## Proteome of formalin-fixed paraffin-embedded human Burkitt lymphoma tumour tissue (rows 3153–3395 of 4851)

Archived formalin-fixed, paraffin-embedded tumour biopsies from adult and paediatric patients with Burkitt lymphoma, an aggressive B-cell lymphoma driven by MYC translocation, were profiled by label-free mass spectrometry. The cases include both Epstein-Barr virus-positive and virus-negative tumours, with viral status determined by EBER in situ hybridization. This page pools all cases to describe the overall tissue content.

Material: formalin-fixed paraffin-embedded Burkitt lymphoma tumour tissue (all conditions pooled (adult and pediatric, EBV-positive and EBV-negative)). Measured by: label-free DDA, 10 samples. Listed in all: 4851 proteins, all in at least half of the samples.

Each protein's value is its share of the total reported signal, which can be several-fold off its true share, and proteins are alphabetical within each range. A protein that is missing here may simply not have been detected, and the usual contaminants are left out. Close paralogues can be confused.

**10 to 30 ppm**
* ABCD3
* ABHD10
* AGFG1
* AK6
* AKR1B10
* AMBP
* ANAPC2
* ANAPC5
* ANAPC7
* ANKRD28
* ARFIP1
* ARHGAP9
* ARMC1
* ARPC1A
* ATE1
* AVEN
* BCAM
* BCL7C
* BEND3
* BLNK
* C5
* C8A
* CARS2
* CCDC43
* CD59
* CDC16
* CDC27
* CENPF
* CGAS
* CHD8
* CHID1
* CHMP6
* CHP1
* CISD2
* CLASP2
* CLP1
* CLPP
* CNOT10
* CNOT2
* CNOT7
* COG1
* COMMD2
* COMMD4
* COQ8A
* CPS1
* CTDSPL2
* CTNNB1
* CUL4A
* CUSTOS
* CUTC
* D2HGDH
* DAXX
* DCTN4
* DCUN1D1
* DHRS4
* DMAC2
* DNAJA3
* DNAJB2
* DPH1
* DPM1
* ECD
* EDRF1
* ELAC2
* EML6
* ENOPH1
* ERAL1
* ERBIN
* EXOC3
* FAH
* FARP2
* FBN2
* FBXO22
* FKBP10
* FOXO1
* GAA
* GHDC
* GIMAP4
* GNAO1
* GPATCH4
* GPKOW
* GPX3
* GSK3B
* HAUS1
* HAX1
* HEATR3
* HEATR5B
* HEBP1
* HECTD3
* HIKESHI
* HIP1R
* HMCN2
* HMGB3
* HMGN5
* HPF1
* IBA57
* IDI1
* IKBIP
* INCENP
* INF2
* INPPL1
* INTS1
* INTS14
* INTS9
* IRF4
* ITGA5
* ITPR1
* IWS1
* KAT7
* KIF15
* LARS2
* LNPK
* LRRC57
* LRRFIP2
* LSG1
* LYAR
* MAP1B
* MBD3
* MED24
* MFSD10
* MIPEP
* MOB3A
* MON2
* MPP1
* MRFAP1
* MRPL24
* MRPL28
* MRPL48
* MRPS24
* MRPS7
* MSTO1
* MT-ND4
* MTA1
* MTFP1
* MTMR3
* NAPG
* NCAPG2
* NDUFA3
* NDUFA8
* NDUFAF2
* NDUFAF3
* NDUFB8
* NFYC
* NPM3
* NT5C
* NUDCD3
* OLFML3
* OSBPL10
* OVCA2
* PARP4
* PBXIP1
* PCNT
* PCYT1A
* PDIA5
* PFKFB3
* PHPT1
* PIK3R4
* PINX1
* PNKP
* POLD4
* POLR1B
* PPHLN1
* PPIF
* PPM1B
* PPP2R5E
* PPP3CA
* PPP4C
* PREB
* PRG3
* PRKAA1
* PRKCA
* PRPH
* PTBP2
* PTPN7
* PURB
* RABGAP1L
* RBM24
* REEP5
* RELB
* RNF214
* RPL26
* RPL36AL
* RSF1
* RTCA
* SEC24B
* SFSWAP
* SHCBP1
* SLAIN2
* SLC12A2
* SLC16A3
* SLC25A19
* SLC2A5
* SNTB2
* SNX17
* SNX18
* SPATA20
* SRA1
* SRBD1
* STAM2
* TAB1
* TAPT1
* TFB1M
* TFCP2
* TIMM10
* TIMM13
* TINAGL1
* TLK2
* TM9SF2
* TMEM165
* TMX2
* TMX4
* TNFAIP8
* TNIP1
* TOM1
* TPM2
* TPRKB
* TRAM1
* TRIM65
* TRMT61A
* TRUB1
* TSC2
* TTF2
* TTR
* TXN2
* UBR3
* UPF3B
* URB2
* URM1
* USP13
* UTP25
* VPS16
* VPS52
* VWA5A
* WASH2P
* WASHC2A
* WDR5
* WIZ
* YEATS2
* ZC3H12D
* ZFP91
* ZFPL1
* ZNF346
* ZNF428
* ZPR1